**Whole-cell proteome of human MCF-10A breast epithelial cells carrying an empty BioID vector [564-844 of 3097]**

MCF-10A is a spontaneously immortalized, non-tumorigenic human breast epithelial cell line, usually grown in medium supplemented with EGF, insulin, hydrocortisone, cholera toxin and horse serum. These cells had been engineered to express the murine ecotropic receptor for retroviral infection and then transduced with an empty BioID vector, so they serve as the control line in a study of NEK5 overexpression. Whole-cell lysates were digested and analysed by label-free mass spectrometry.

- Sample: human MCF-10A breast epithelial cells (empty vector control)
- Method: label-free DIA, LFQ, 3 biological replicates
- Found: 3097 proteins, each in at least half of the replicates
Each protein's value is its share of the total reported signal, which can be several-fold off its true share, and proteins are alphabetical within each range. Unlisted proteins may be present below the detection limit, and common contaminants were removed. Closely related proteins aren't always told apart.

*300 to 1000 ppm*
- ACADVL [P49748]
- BTF3 [P20290]
- DSG2 [Q14126]
- NUDT5 [Q9UKK9]
- SF3B3 [Q15393]
- TTLL12 [Q14166]
- VPS35 [Q96QK1]

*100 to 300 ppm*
- ACACA [Q13085]
- ACADM [P11310]
- ACIN1 [Q9UKV3]
- ACSL3 [O95573]
- ACTR1A [P61163]
- ADAR [P55265]
- ADK [P55263]
- AHSA1 [O95433]
- AIFM1 [O95831]
- AK1 [P00568]
- AKR1A1 [P14550]
- ALDH1B1 [P30837]
- ALDH1L2 [Q3SY69]
- ALDH9A1 [P49189]
- ALDOC [P09972]
- ANXA8 [P13928]
- APEH [P13798]
- AQR [O60306]
- ARCN1 [P48444]
- ARPC1B [O15143]
- ARPC2 [O15144]
- ARPC4 [P59998]
- ARPC5 [O15511]
- ASPH [Q12797]
- ATL3 [Q6DD88]
- ATP5F1C [P36542]
- ATP5F1D [P30049]
- ATP5PB [P24539]
- ATP5PF [P18859]
- ATP6V1A [P38606]
- ATP6V1B2 [P21281]
- BASP1 [P80723]
- BCAP31 [P51572]
- BCAT2 [O15382]
- BCLAF1 [Q9NYF8]
- C3 [P01024]
- CALD1 [Q05682]
- CAPN1 [P07384]
- CAPNS1 [P04632]
- CARS1 [P49589]
- CAVIN2 [O95810]
- CBX3 [Q13185]
- CCAR2 [Q8N163]
- CCDC47 [Q96A33]
- CDC37 [Q16543]
- CDC42 [P60953]
- CDK1 [P06493]
- CDV3 [Q9UKY7]
- CHD4 [Q14839]
- CHORDC1 [Q9UHD1]
- CKAP5 [Q14008]
- CMPK1 [P30085]
- CNPY2 [Q9Y2B0]
- COTL1 [Q14019]
- COX5A [P20674]
- CPNE3 [O75131]
- CTNNB1 [P35222]
- CTNND1 [O60716]
- CTSB [P07858]
- CYB5B [O43169]
- DBN1 [Q16643]
- DCTN1 [Q14203]
- DCTN2 [Q13561]
- DDB1 [Q16531]
- DDOST [P39656]
- DDX6 [P26196]
- DECR1 [Q16698]
- DHX15 [O43143]
- DKC1 [O60832]
- DPP3 [Q9NY33]
- DSG3 [P32926]
- DSTN [P60981]
- DTYMK [P23919]
- DUT [P33316]
- DYNLL1 [P63167]
- ECH1 [Q13011]
- ECI1 [P42126]
- EHD1 [Q9H4M9]
- EHD2 [Q9NZN4]
- EIF1 [P41567]
- EIF2A [Q9BY44]
- EIF3E [P60228]
- EIF3F [O00303]
- EIF3G [O75821]
- EIF3I [Q13347]
- EIF3L [Q9Y262]
- EIF4A3 [P38919]
- EIF4B [P23588]
- EIF4E [P06730]
- EIF6 [P56537]
- ELAVL1 [Q15717]
- ELOB [Q15370]
- ELOC [Q15369]
- EMG1 [Q92979]
- ERAP1 [Q9NZ08]
- ERGIC1 [Q969X5]
- ERP29 [P30040]
- ERP44 [Q9BS26]
- ESYT1 [Q9BSJ8]
- ETF1 [P62495]
- FARSB [Q9NSD9]
- FBL [P22087]
- FEN1 [P39748]
- G6PD [P11413]
- GLRX3 [O76003]
- GMPS [P49915]
- GNB1 [P62873]
- GRHPR [Q9UBQ7]
- GRPEL1 [Q9HAV7]
- GSN [P06396]
- GSPT1 [P15170]
- GSR [P00390]
- GTF2I [P78347]
- HCFC1 [P51610]
- HNRNPA0 [Q13151]
- HNRNPAB [Q99729]
- HNRNPDL [O14979]
- HNRNPH3 [P31942]
- HNRNPUL1 [Q9BUJ2]
- HNRNPUL2 [Q1KMD3]
- HPRT1 [P00492]
- HUWE1 [Q7Z6Z7]
- IDE [P14735]
- IPO4 [Q8TEX9]
- IPO7 [O95373]
- IPO9 [Q96P70]
- ITGA6 [P23229]
- JPT2 [Q9H910]
- KPNA6/KPNA5 [O60684]
- KYNU [Q16719]
- LARP1 [Q6PKG0]
- LASP1 [Q14847]
- LCP1 [P13796]
- LRRC47 [Q8N1G4]
- LRRFIP1 [Q32MZ4]
- LUC7L2 [Q9Y383]
- LYAR [Q9NX58]
- MANF [P55145]
- MAPRE1 [Q15691]
- MARCKS [P29966]
- MAT2B [Q9NZL9]
- ME2 [P23368]
- MGST1 [P10620]
- MKI67 [P46013]
- MRPL12 [P52815]
- MVP [Q14764]
- MYBBP1A [Q9BQG0]
- MYO1B [O43795]
- NAA15 [Q9BXJ9]
- NANS [Q9NR45]
- NAP1L4 [Q99733]
- NDRG1 [Q92597]
- NDUFS2 [O75306]
- NNT [Q13423]
- NOP2 [P46087]
- NOP58 [Q9Y2X3]
- NPC2 [P61916]
- NSUN2 [Q08J23]
- NUMA1 [Q14980]
- OTUB1 [Q96FW1]
- PARN [O95453]
- PC [P11498]
- PDCD4 [Q53EL6]
- PDCD5 [O14737]
- PDLIM5 [Q96HC4]
- PFAS [O15067]
- PGLS [O95336]
- PGRMC1 [O00264]
- PHPT1 [Q9NRX4]
- PITRM1 [Q5JRX3]
- PKP2 [Q99959]
- PKP3 [Q9Y446]
- PPA2 [Q9H2U2]
- PPM1G [O15355]
- PPP1CA [P62136]
- PPP2CA [P67775]
- PPP2R2A [P63151]
- PRMT1 [Q99873]
- PRMT5 [O14744]
- PSMA3 [P25788]
- PSMA4 [P25789]
- PSMA6 [P60900]
- PSMB7 [Q99436]
- PSMD13 [Q9UNM6]
- PSMD3 [O43242]
- PSMD4 [P55036]
- PSMD6 [Q15008]
- PSME2 [Q9UL46]
- PUF60 [Q9UHX1]
- QARS1 [P47897]
- RAB11B/RAB11A [Q15907]
- RAC1 [P63000]
- RANBP2 [P49792]
- RANGAP1 [P46060]
- RBBP4 [Q09028]
- RBM14 [Q96PK6]
- RBM39 [Q14498]
- RBM8A [Q9Y5S9]
- RBMX [P38159]
- RCC2 [Q9P258]
- RDX [P35241]
- RHOA [P61586]
- RPL14 [P50914]
- RPL22 [P35268]
- RPL30 [P62888]
- RPL35 [P42766]
- RPL35A [P18077]
- RPS15 [P62841]
- RPS26/RPS26P11 [P62854]
- RPS28 [P62857]
- RPS29 [P62273]
- S100A13 [Q99584]
- SAA1 [P0DJI8]
- SARNP [P82979]
- SCP2 [P22307]
- SDCBP [O00560]
- SDHB [P21912]
- SEC13 [P55735]
- SEC31A [O94979]
- SEPTIN11 [Q9NVA2]
- SEPTIN7 [Q16181]
- SERPINB1 [P30740]
- SKP1 [P63208]
- SLC16A3 [O15427]
- SLC1A5 [Q15758]
- SLC25A6 [P12236]
- SLC7A5 [Q01650]
- SLIRP [Q9GZT3]
- SNRNP70 [P08621]
- SNRPA [P09012]
- SNRPD3 [P62318]
- SNU13 [P55769]
- SRI [P30626]
- SRM [P19623]
- SRRT [Q9BXP5]
- SRSF2 [Q01130]
- SRSF6 [Q13247]
- SSR1 [P43307]
- STRAP [Q9Y3F4]
- SUB1 [P53999]
- SUCLG1 [P53597]
- SUCLG2 [Q96I99]
- SUGT1 [Q9Y2Z0]
- SYNE2 [Q8WXH0]
- TARDBP [Q13148]
- TCERG1 [O14776]
- TCOF1 [Q13428]
- TES [Q9UGI8]
- TFAM [Q00059]
- THOP1 [P52888]
- TMED10 [P49755]
- TMED9 [Q9BVK6]
- TMEM43 [Q9BTV4]
- TMOD3 [Q9NYL9]
- TNPO1 [Q92973]
- TOMM22 [Q9NS69]
- TOMM40 [O96008]
- TPM2 [P07951]
- TRIM25 [Q14258]
- TUBA1C [Q9BQE3]
- TUBA4A [P68366]
- TUBB3 [Q13509]
- UBA2 [Q9UBT2]
- UBE2K [P61086]
- UBE2V2 [Q15819]
- UBQLN1 [Q9UMX0]
- UCHL3 [P15374]
- UGP2 [Q16851]
- UPF1 [Q92900]
- USO1 [O60763]
- USP14 [P54578]
- VDAC3 [Q9Y277]
- WARS1 [P23381]
- YWHAH [Q04917]